# Developing xylem proteome of QsuB transgenic poplar line 1 compared with wild type

Hybrid poplar (Populus alba × P. grandidentata, P39) was engineered to express the bacterial enzyme QsuB (3-dehydroshikimate dehydratase). QsuB turns 3-dehydroshikimate into protocatechuate, draining the shikimate pathway that supplies phenylalanine for lignin. Developing xylem from the middle stem of 5-month-old greenhouse trees of transgenic line 1 was compared with wild-type trees.

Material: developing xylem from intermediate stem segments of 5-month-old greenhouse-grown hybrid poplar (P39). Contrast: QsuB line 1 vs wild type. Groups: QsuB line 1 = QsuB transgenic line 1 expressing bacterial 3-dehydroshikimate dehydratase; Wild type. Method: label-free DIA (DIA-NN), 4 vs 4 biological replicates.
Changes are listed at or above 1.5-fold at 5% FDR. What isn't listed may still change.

Of 1702 proteins tested, 75 were higher and 84 lower in “QsuB line 1” than in “Wild type”.

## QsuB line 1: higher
D5086_0000160050 – glutathione transferase [A0A4U5PZW1]	33x, 4/4 agree
D5086_0000036560 – glucan endo-1,3-beta-D-glucosidase [A0A4U5QWR0]	14x, 4/4 agree
D5086_0000195920 – GH10 domain-containing protein [A0A4U5PQM5]	9.7x, 4/4 agree
D5086_0000302510 – NADP-dependent oxidoreductase domain-containing protein [A0A4U5MP11]	9.1x, 4/4 agree
D5086_0000207490 – glutathione transferase [A0A4U5PNH7]	8.2x, 4/4 agree
D5086_0000281980 – GDSL esterase/lipase [A0A4U5N8H4]	6.6x, 4/4 agree
D5086_0000153580 – Isoflavone reductase family protein [A0A4U5Q1H0]	5.2x, 4/4 agree
D5086_0000285020 – Patatin [A0A4U5MZP7]	4.6x, 4/4 agree
D5086_0000296730 – Tyrosinase copper-binding domain-containing protein [A0A4U5MY05]	4.2x, 4/4 agree
D5086_0000085810 – glutathione transferase [A0A4U5QML4]	3.9x, 4/4 agree
D5086_0000269570 – Chaperonin CPN60-2 family protein [A0A4V6A2J3]	3.8x, 4/4 agree
D5086_0000293420 – Stress-response A/B barrel domain-containing protein [A0A4U5MWJ7]	3.6x, 4/4 agree
D5086_0000316920 – In2-1 family protein [A0A4U5MBQ9]	3.6x, 4/4 agree
D5086_0000211250 – Oxalate--CoA ligase-like [A0A4U5PLC5]	3.5x, 4/4 agree
D5086_0000166160 – Malate dehydrogenase [A0A4U5Q197]	3.4x, 4/4 agree
D5086_0000291470 – UDP-arabinopyranose mutase [A0A4U5MXT0]	3.3x, 4/4 agree
D5086_0000293410 – Stress-response A/B barrel domain-containing protein [A0A4U5MWW4]	3.2x, 4/4 agree
rbcL – Ribulose bisphosphate carboxylase large chain [A0A3Q9U3T9]	2.7x, 4/4 agree
D5086_0000228740 – Uncharacterized protein [A0A4U5P3K0]	2.7x, 4/4 agree
D5086_0000115030 – phosphopyruvate hydratase [A0A4U5QB30]	2.6x, 4/4 agree
D5086_0000196450 – Argininosuccinate lyase [A0A4U5PS29]	2.6x, 4/4 agree
D5086_0000190970 – 17.9 kDa class II heat shock protein-like [A0A4U5PQS9]	2.6x, 4/4 agree
D5086_0000111250 – Laccase-12-like [A0A4U5QCK1]	2.5x, 4/4 agree
D5086_0000293830 – Nuclear transport factor 2 family protein [A0A4U5MWS1]	2.4x, 4/4 agree
D5086_0000055510 – phosphopyruvate hydratase [A0A4U5QQV0]	2.4x, 4/4 agree
D5086_0000207690 – non-reducing end alpha-L-arabinofuranosidase [A0A4U5PNJ8]	2.4x, 4/4 agree
D5086_0000134690 – NmrA-like domain-containing protein [A0A4U5Q6K3]	2.3x, 4/4 agree
D5086_0000307180 – (-)-isopiperitenol/(-)-carveol dehydrogenase, mitochondrial-like [A0A4U5MHH5]	2.3x, 4/4 agree
D5086_0000114180 – PCI domain-containing protein [A0A4U5MCG3]	2.3x, 4/4 agree
D5086_0000257720 – Thioredoxin domain-containing protein [A0A4U5NP51]	2.3x, 4/4 agree
D5086_0000012390 – Putative nucleolar protein 5-2 [A0A4U5R1E7]	2.2x, 4/4 agree
D5086_0000277890 – 3-oxo-Delta(4,5)-steroid 5-beta-reductase-like [A0A4U5N7U3]	2.2x, 4/4 agree
D5086_0000164380 – NAD(P)H dehydrogenase (quinone) [A0A4U5PY53]	2.2x, 4/4 agree
D5086_0000146420 – Dienelactone hydrolase family protein [A0A4U5Q625]	2.1x, 4/4 agree
D5086_0000243620 – Carboxypeptidase [A0A4U5NSA8]	2x, 4/4 agree
D5086_0000052740 – Ectonucleotide pyrophosphatase/phosphodiesterase family member 3-like [A0A4U5QSL3]	2x, 4/4 agree
D5086_0000056070 – mannan endo-1,4-beta-mannosidase [A0A4U5QQW1]	1.9x, 4/4 agree
D5086_0000149400 – Alpha-L-arabinofuranosidase B arabinose-binding domain-containing protein [A0A4U5Q187]	1.9x, 4/4 agree
D5086_0000019720 – 40S ribosomal protein S28 [A0A4U5MBB5]	1.9x, 4/4 agree
D5086_0000247980 – Pectinesterase [A0A4U5NR97]	1.9x, 4/4 agree
D5086_0000001190 – Formate dehydrogenase, mitochondrial [A0A4U5R3X2]	1.9x, 4/4 agree
D5086_0000257200 – NADP-dependent oxidoreductase domain-containing protein [A0A4U5NNH1]	1.8x, 4/4 agree
D5086_0000153240 – Thioredoxin h family protein [A0A4U5Q439]	1.8x, 4/4 agree
D5086_0000002210 – NADP-dependent oxidoreductase domain-containing protein [A0A4U5R3Z8]	1.8x, 4/4 agree
D5086_0000329390 – Oxidoreductase family protein [A0A4V5ZX36]	1.8x, 4/4 agree
D5086_0000232810 – MULTIFUNCTIONAL family protein [A0A4U5P2N6]	1.8x, 4/4 agree
D5086_0000115140 – Iron-binding zinc finger CDGSH type domain-containing protein [A0A4U5QAX8]	1.8x, 4/4 agree
D5086_0000067950 – Quinone oxidoreductase-like family protein [A0A4U5QMH2]	1.8x, 4/4 agree
D5086_0000256690 – DREPP plasma membrane polypeptide family protein [A0A4U5NPM4]	1.8x, 4/4 agree
D5086_0000132930 – Sialate O-acetylesterase domain-containing protein [A0A4V6A907]	1.8x, 4/4 agree
D5086_0000116290 – Uncharacterized protein [A0A4U5QED3]	1.8x, 4/4 agree
D5086_0000292010 – NAD(P)H dehydrogenase (quinone) [A0A4U5MY53]	1.7x, 4/4 agree
D5086_0000048650 – NAD(P)H dehydrogenase (quinone) [A0A4U5QW89]	1.7x, 4/4 agree
D5086_0000175150 – Glutathione peroxidase [A0A4U5PVZ1]	1.7x, 4/4 agree
D5086_0000194310 – NAD(P)H dehydrogenase (quinone) [A0A4U5PP57]	1.7x, 4/4 agree
D5086_0000105360 – Alpha-1,4 glucan phosphorylase [A0A4U5QE23]	1.7x, 4/4 agree
D5086_0000057060 – Laccase family protein [A0A4U5P392]	1.7x, 4/4 agree
D5086_0000277910 – 3-oxo-Delta(4,5)-steroid 5-beta-reductase-like [A0A4U5NAC8]	1.6x, 4/4 agree
sod-1 – Superoxide dismutase [A8CF89]	1.6x, 4/4 agree
D5086_0000012500 – Superoxide dismutase [A0A4U5R1T1]	1.6x, 4/4 agree
D5086_0000111220 – Biotin/lipoyl attachment domain-containing family protein [A0A4V6A9L4]	1.6x, 4/4 agree
D5086_0000039270 – Geranylgeranyl pyrophosphate synthase family protein [A0A4U5QUP7]	1.6x, 4/4 agree
D5086_0000277900 – 3-oxo-Delta(4,5)-steroid 5-beta-reductase-like [A0A4U5N932]	1.6x, 4/4 agree
D5086_0000311350 – Fasciclin-like arabinogalactan protein 17 [A0A4V5ZZ54]	1.6x, 4/4 agree
D5086_0000260790 – Activator of Hsp90 ATPase AHSA1-like N-terminal domain-containing protein [A0A4U5NM97]	1.5x, 4/4 agree
D5086_0000146380 – Dienelactone hydrolase family protein [A0A4U5Q2D6]	1.5x, 4/4 agree
D5086_0000217240 – L-ascorbate peroxidase [A0A4U5P7E6]	1.5x, 4/4 agree
D5086_0000047420 – Arginase family protein [A0A4U5QUG9]	1.5x, 4/4 agree
D5086_0000053370 – NADH:flavin oxidoreductase/NADH oxidase N-terminal domain-containing protein [A0A4U5QQ56]	1.5x, 4/4 agree
D5086_0000176180 – Calmodulin family protein [A0A4U5PZN6]	1.5x, 4/4 agree
D5086_0000317090 – Myosin heavy chain-related family protein [A0A4U5MA04]	1.5x, 4/4 agree
D5086_0000234020 – alanine transaminase [A0A4U5P2R6]	1.5x, 4/4 agree
D5086_0000236280 – Proliferation-associated protein 2G4-like [A0A4U5P2D0]	1.5x, 4/4 agree
D5086_0000112840 – allene-oxide cyclase [A0A4U5QC69]	1.5x, 4/4 agree

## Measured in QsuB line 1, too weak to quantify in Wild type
D5086_0000310490 – NADP-dependent oxidoreductase domain-containing protein [A0A4U5MCQ8]	4/4 replicates

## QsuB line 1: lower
D5086_0000274360 – Annexin [A0A4U5N8R0]	33x, 4/4 agree
D5086_0000150620 – TPX2 C-terminal domain-containing protein [A0A4U5Q234]	9.8x, 2/2 agree
D5086_0000243040 – Exportin1 family protein [A0A4U5NSL4]	9.3x, 2/2 agree
D5086_0000006930 – DUF3700 domain-containing protein [A0A4U5R3A1]	5.7x, 4/4 agree
D5086_0000293780 – Probable 6-phosphogluconolactonase [A0A4V6A190]	5.6x, 4/4 agree
D5086_0000142080 – Cytochrome P450 family protein [A0A4U5Q3E5]	5.5x, 4/4 agree
D5086_0000190720 – Ferredoxin-related family protein [A0A4U5PQQ3]	4.1x, 4/4 agree
D5086_0000014020 – FAS1 domain-containing protein [A0A4U5R198]	3.8x, 4/4 agree
D5086_0000279850 – 26S proteasome non-ATPase regulatory subunit 12-like A-like [A0A4U5N7F9]	3.6x, 3/3 agree
D5086_0000284460 – Tryptophan synthase beta chain-like PALP domain-containing protein [A0A4U5N0Q2]	3.3x, 4/4 agree
D5086_0000063920 – Inositol-1-monophosphatase [A0A4U5QNJ2]	3.2x, 3/3 agree
D5086_0000191360 – Late embryogenesis abundant protein LEA-2 subgroup domain-containing protein [A0A4U5PT93]	3x, 4/4 agree
D5086_0000132200 – LIM domain protein GLIM1a [A0A4U5Q505]	2.9x, 4/4 agree
D5086_0000017790 – Putative aquaporin PIP2-5 [A0A4U5R0B0]	2.8x, 4/4 agree
D5086_0000177160 – Acyl-CoA-binding protein [A0A4U5PUV0]	2.6x, 4/4 agree
D5086_0000027400 – Acyl-activating enzyme 17 family protein [A0A4U5R2A2]	2.5x, 4/4 agree
D5086_0000111810 – GDSL-motif lipase/hydrolase family protein [A0A4U5QGR2]	2.5x, 4/4 agree
D5086_0000096570 – Trans-cinnamate 4-hydroxylase [A0A4U5QF09]	2.5x, 4/4 agree
D5086_0000211380 – Tubulin beta chain [A0A4U5PLU7]	2.4x, 4/4 agree
D5086_0000132950 – D-3-phosphoglycerate dehydrogenase [A0A4U5Q4R7]	2.4x, 4/4 agree
D5086_0000088640 – Protein argonaute 4-like [A0A4U5PLX7]	2.3x, 4/4 agree
D5086_0000055090 – Gamma-tonoplast intrinsic protein 2 [A0A4V6AB22]	2.3x, 4/4 agree
D5086_0000166840 – Protein ASPARTIC PROTEASE IN GUARD CELL 1 [A0A4U5PWU0]	2.3x, 4/4 agree
D5086_0000275240 – Fasciclin-like AGP 15 family protein [A0A4V6A2E9]	2.3x, 4/4 agree
D5086_0000011010 – Histone H4 [A0A4U5QZS5]	2.2x, 4/4 agree
D5086_0000262040 – Actin family protein [A0A4U5MPG7]	2.2x, 4/4 agree
D5086_0000224110 – LIM zinc-binding domain-containing protein [A0A4U5P507]	2.2x, 4/4 agree
D5086_0000175470 – UBX domain-containing family protein [A0A4U5PUS3]	2.2x, 4/4 agree
D5086_0000233100 – Histone-arginine methyltransferase 1.3 [A0A4U5P2Z3]	2.1x, 4/4 agree
D5086_0000217470 – Fasciclin-like AGP 15 family protein [A0A4U5P7W1]	2.1x, 4/4 agree
D5086_0000269500 – 65-kDa microtubule-associated protein 8-like isoform X1 [A0A4U5N9V2]	2.1x, 4/4 agree
D5086_0000286930 – Protein mago nashi-like [A0A4U5MZ87]	2.1x, 4/4 agree
D5086_0000174940 – Putative plasma membrane intrinsic protein [A0A4U5PVD9]	2x, 4/4 agree
D5086_0000049770 – Importin subunit alpha [A0A4U5QXE3]	2x, 4/4 agree
D5086_0000193260 – Ras-related protein RABA2a-like [A0A4U5PRD0]	1.9x, 4/4 agree
D5086_0000255110 – Glycine-rich RNA-binding protein [A0A4U5NPR6]	1.9x, 4/4 agree
D5086_0000267700 – Bet v I/Major latex protein domain-containing protein [A0A4U5NJN3]	1.9x, 4/4 agree
D5086_0000162690 – Poly(U)-specific endoribonuclease-B [A0A4U5Q3B2]	1.9x, 4/4 agree
D5086_0000073630 – Ferredoxin--nitrite reductase family protein [A0A4U5NMC3]	1.9x, 4/4 agree
D5086_0000045140 – Glycosyltransferase [A0A4U5QTQ4]	1.9x, 4/4 agree
D5086_0000100090 – Synptobrevin-related family protein [A0A4U5QDX5]	1.9x, 3/3 agree
D5086_0000066260 – Desumoylating isopeptidase 1 [A0A4U5QMI5]	1.9x, 4/4 agree
D5086_0000204350 – H(+)-exporting diphosphatase [A0A4U5PND5]	1.9x, 4/4 agree
D5086_0000133880 – Oxidoreductase family protein [A0A4U5Q6D7]	1.8x, 4/4 agree
D5086_0000087920 – Inositol-1-monophosphatase [A0A4U5QHP7]	1.8x, 4/4 agree
D5086_0000043610 – S-adenosylmethionine synthase [A0A4U5QXB0]	1.8x, 4/4 agree
D5086_0000121330 – Nucleolin family protein [A0A4U5Q8G7]	1.8x, 4/4 agree
D5086_0000220940 – RRM domain-containing protein [A0A4U5P5P9]	1.8x, 4/4 agree
D5086_0000156090 – Anamorsin homolog [A0A4U5Q291]	1.8x, 4/4 agree
D5086_0000293640 – S-adenosylmethionine synthase [A0A4U5MWM2]	1.8x, 4/4 agree
D5086_0000187440 – Alcohol dehydrogenase family protein [A0A4V6A817]	1.8x, 4/4 agree
D5086_0000101320 – Cysteine proteinase inhibitor [A0A4U5QEI8]	1.8x, 4/4 agree
D5086_0000143940 – S-adenosylmethionine synthase [A0A4U5Q2N8]	1.8x, 4/4 agree
D5086_0000097410 – Nucleosome assembly protein-like isoform X2 [A0A4U5QEV7]	1.8x, 4/4 agree
D5086_0000157460 – 14-3-3-like protein GF14 iota [A0A4U5Q4A7]	1.7x, 4/4 agree
D5086_0000142830 – Fasciclin-like AGP 15 family protein [A0A4U5Q374]	1.7x, 4/4 agree
D5086_0000090740 – galactinol--sucrose galactosyltransferase [A0A4U5QHG7]	1.7x, 4/4 agree
D5086_0000298050 – Ras-related protein Rab11D [A0A4U5MXU6]	1.7x, 4/4 agree
D5086_0000121380 – Eukaryotic initiation factor 4A-3 [A0A4U5QDX2]	1.7x, 4/4 agree
D5086_0000120220 – DNA damage-binding protein 1a isoform X1 [A0A4U5QEF6]	1.7x, 4/4 agree
D5086_0000155990 – Oxidoreductase family protein [A0A4U5Q282]	1.7x, 4/4 agree
D5086_0000295190 – Latex abundant family protein [A0A4U5MWU2]	1.6x, 4/4 agree
D5086_0000177460 – Pinoresinol-lariciresinol reductase family protein [A0A4U5PUX8]	1.6x, 4/4 agree
D5086_0000086400 – Tubulin beta chain [A0A4U5QHF1]	1.6x, 4/4 agree
D5086_0000287640 – transketolase [A0A4V6A1G8]	1.6x, 4/4 agree
D5086_0000092020 – Beta-adaptin-like protein [A0A4U5QGG4]	1.6x, 4/4 agree
D5086_0000275230 – Fasciclin-like AGP 7 [A0A4U5N9I1]	1.6x, 4/4 agree
D5086_0000004290 – Co-chaperone protein p23 [A0A4U5R4Q1]	1.6x, 4/4 agree
D5086_0000118300 – Sucrose synthase [A0A4U5QEM7]	1.6x, 4/4 agree
D5086_0000321520 – DYNAMIN-LIKE protein 5 [A0A4U5M4L9]	1.6x, 4/4 agree
D5086_0000147130 – 26S proteasome AAA-ATPase subunit family protein [A0A4U5Q734]	1.6x, 4/4 agree
D5086_0000002590 – Delta-aminolevulinic acid dehydratase [A0A4U5R4A4]	1.6x, 4/4 agree
D5086_0000073160 – Cell division control protein 2 1 [A0A4U5QKZ6]	1.6x, 4/4 agree
D5086_0000018980 – HMA domain-containing protein [A0A4U5R4H1]	1.5x, 4/4 agree
D5086_0000157640 – Protein SPIRAL1-like 1 [A0A4U5PZC2]	1.5x, 4/4 agree
D5086_0000092750 – Uncharacterized protein [A0A4U5QL96]	1.5x, 4/4 agree
D5086_0000009640 – LIM domain protein WLIM2a [A0A4U5R1K4]	1.5x, 4/4 agree
D5086_0000287170 – Phosphoglycerate mutase family protein [A0A4U5MZ43]	1.5x, 4/4 agree
D5086_0000279140 – AP-1 complex subunit mu-2-like [A0A4U5N7J0]	1.5x, 4/4 agree
D5086_0000054920 – S-adenosylmethionine synthase [A0A4U5QRZ6]	1.5x, 4/4 agree
D5086_0000134590 – RRM domain-containing protein [A0A4U5Q6I9]	1.5x, 4/4 agree
D5086_0000284080 – Coatomer subunit epsilon [A0A4U5N0A2]	1.5x, 4/4 agree
D5086_0000176350 – Monocopper oxidase-like protein SKU5 [A0A4U5PW90]	1.5x, 4/4 agree

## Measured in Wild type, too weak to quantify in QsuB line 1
D5086_0000042430 – RRM domain-containing protein [A0A4U5LSX4]	4/4 replicates

Several glutathione transferases rise strongly, by 33.5-, 8.2- and 3.9-fold. Cell wall hydrolases also rise, including a GH10 xylanase-domain protein, an arabinofuranosidase and a mannanase. Cinnamate 4-hydroxylase, an early phenylpropanoid enzyme, falls 2.5-fold, and histone H4, tubulin and actin forms are also lower, which may point to a shift in the developmental state of the scraped tissue.